Fndc8 – Fibronectin type III domain-containing protein 8, Mus musculus

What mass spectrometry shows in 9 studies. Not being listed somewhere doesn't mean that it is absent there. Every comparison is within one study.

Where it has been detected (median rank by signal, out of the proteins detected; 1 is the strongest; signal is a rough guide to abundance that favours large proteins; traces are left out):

sperm — rank 1600 of 4700 (2 studies, 480 to 2700)
testis — rank 2500 of 5500 (4 studies, 990 to 3000)
round spermatids — rank 3300 of 5200 (1 study)

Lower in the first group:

Tmem232 knockout vs wild type — sperm from the cauda epididymis of 8-week-old male mice — 2.4-fold (n=3)
Mov10l1 conditional knockout vs littermate control — testes of adult mice — 7.4-fold (n=5)
NHWD870 (4 mg/kg, 3 weeks) vs untreated — testis of six-week-old male C57 mice — 1.4-fold (n=3)